Panthenol

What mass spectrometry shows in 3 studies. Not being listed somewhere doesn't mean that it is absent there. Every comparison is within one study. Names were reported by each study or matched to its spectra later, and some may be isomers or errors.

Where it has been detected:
mother bulb (Corydalis yanhusuo) [1 study]
son bulb (Corydalis yanhusuo) [1 study]
saliva (Homo sapiens) [1 study]
urine (Homo sapiens) [1 study]

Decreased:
mother bulbs of field-grown Corydalis yanhusuo; maturity period vs expansion period: 2.5-fold (n=3)